## RPL10AB (Large ribosomal subunit protein uL1y), Arabidopsis thaliana

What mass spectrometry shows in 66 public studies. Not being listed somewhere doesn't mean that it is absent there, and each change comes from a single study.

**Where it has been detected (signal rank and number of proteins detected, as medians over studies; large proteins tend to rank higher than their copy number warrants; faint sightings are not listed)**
  embryo	#69 of 1900 (1 study)
  cell suspension culture	#470 of 4800 (1 study)
  cultured cells	#510 of 3500 (3 studies, 240 to 670)
  whole plant	#610 of 4600 (5 studies, 93 to 960)
  seed	#610 of 4600 (2 studies, 500 to 710)
  root	#720 of 5700 (6 studies, 110 to 2700)
  seedling (Arabidopsis thaliana with Actinacidiphila bryophytorum)	#540 of 2400 (1 study)
  dry seed	#600 of 2800 (1 study)
  seedling (Arabidopsis thaliana with Actinacidiphila cocklensis)	#540 of 2400 (1 study)
  seedling	#960 of 3800 (19 studies, middle half 660 to 1200)
  rosette	#1000 of 3100 (4 studies, 370 to 1600)
  shoot	#1300 of 4400 (5 studies, 220 to 2300)
  leaf	#1100 of 2900 (10 studies, middle half 870 to 1300)
  leaf epidermis (Arabidopsis thaliana with Fusarium graminearum)	#2000 of 3600 (1 study)
  leaf epidermis	#2100 of 3700 (1 study)
  mature pollen	#2600 of 3700 (1 study)

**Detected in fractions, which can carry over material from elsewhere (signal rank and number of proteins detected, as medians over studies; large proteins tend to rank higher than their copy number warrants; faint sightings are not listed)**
  seed, monosomes	#78 of 6300 (1 study)
  inflorescence, nuclei-enriched extract	#86 of 3200 (1 study)
  cell suspension culture, soluble fraction	#300 of 6000 (1 study)
  cultured cells, clathrin-coated vesicles	#340 of 3400 (1 study)
  seed, polysomes	#440 of 5300 (1 study)
  hypocotyl, membranes	#190 of 910 (1 study)
  leaf, membranes	#390 of 2600 (1 study)
  leaf, cell wall	#370 of 2300 (1 study)
  shoot, thylakoids	#410 of 2600 (1 study)
  cotyledon, soluble fraction	#470 of 1800 (1 study)
  leaf, thylakoid membranes	#540 of 2000 (1 study)

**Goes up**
  phosphate vs phosphite [Arabidopsis thaliana suspension cell cultures]: 1.5x (n=4)
  48 h vs 26 h after imbibition [seeds of Arabidopsis thaliana Col-0]: 1.7x (n=3)
  lincomycin vs untreated, in Col-0 [6-day-old Arabidopsis thaliana Col-0 seedlings]: 1.9x (n=3)

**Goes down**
  Cvi-0 vs Col-0, imbibed seeds, monosomal fraction [seeds of Arabidopsis thaliana accession Cvi-0 vs seeds of Arabidopsis thaliana accession Col-0]: 3.9x (n=3)
  Cvi-0 vs Col-0, imbibed seeds, polysomal fraction [seeds of Arabidopsis thaliana accession Cvi-0 vs seeds of Arabidopsis thaliana accession Col-0]: 2.7x (n=3)
  nitrogen starvation vs control with nitrogen, in atg7 knockout [Arabidopsis thaliana plants]: 1.6x (n=4)

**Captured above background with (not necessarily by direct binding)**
  YFP-RH3 pull-down vs untransformed control, Pst DC3000 hrcC- inoculated [anti-GFP pull-downs from leaves of adult Arabidopsis thaliana plants inoculated with Pseudomonas syringae pv. tomato DC3000 hrcC-]: quantified only in RH3 hrcC- (n=3)
  YFP-RH3 pull-down vs untransformed control, Pst DC3000 (HopZ1a) inoculated [anti-GFP pull-downs from leaves of adult Arabidopsis thaliana plants inoculated with Pseudomonas syringae pv. tomato DC3000 (HopZ1a)]: quantified only in RH3 HopZ1a (n=3)
  FUL-GFP pull-down vs control anti-GFP IP without FUL-GFP [anti-GFP immunoprecipitates from nuclei of stage 12-16 pistils of Arabidopsis thaliana]: quantified only in Pistil FUL-GFP IP (n=3)
  RPL18 pull-down vs Col-0 control [immunoprecipitates from mitochondria-enriched fractions of Arabidopsis thaliana seedlings]: quantified only in RPL18 IP (n=2)